# Central carbon metabolites in rat bone mesenchymal stem cells grown on plain titanium

Bone mesenchymal stem cells from young male rats were grown for a week on plain titanium foil, the unmodified reference surface for orthopedic implant coatings. A targeted, derivatization-based LC-MS/MS panel measured sugars, sugar phosphates, organic acids and nucleotides of central carbon metabolism.

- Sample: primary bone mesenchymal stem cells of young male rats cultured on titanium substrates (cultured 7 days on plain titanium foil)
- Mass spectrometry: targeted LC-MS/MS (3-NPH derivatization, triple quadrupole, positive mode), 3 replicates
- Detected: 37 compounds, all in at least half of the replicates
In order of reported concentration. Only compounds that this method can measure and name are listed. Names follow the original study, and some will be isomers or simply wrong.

- Glucose 6-phosphate
- Glucose
- Fructose 6-phosphate
- Phosphocholine
- Fructose
- Gluconic acid
- Pyruvic acid
- Glucose 1-phosphate
- Ribose 5-phosphate
- Malic acid
- N-Acetylglucosamine
- Fumaric acid
- Galactose
- Citric acid
- Pantothenic acid
- Glyceraldehyde
- Fucose
- AMP
- Glucosamine 6-phosphate
- Glyceric acid
- 3-Phosphoglyceric acid
- Nicotinic acid
- Oxalic acid
- UMP
- Glyoxylic acid
- 2-Oxoglutaric acid
- Glycolic acid
- cis-Aconitic acid
- Glucaric acid
- GMP
- Succinic acid
- Methylmalonic acid
- Malonic acid
- Itaconic acid
- Lipoic acid
- 3-Aminoisobutanoic acid
- Isocitric acid

Glucose and the hexose phosphates of early glycolysis, glucose 6-phosphate and fructose 6-phosphate, lead the list, in line with cells fed glucose-containing medium. Hexose phosphate isomers are hard to tell apart by this method, so the split among them should be read with care. Citric acid cycle acids such as malate, fumarate and citrate sit well below the sugar phosphates.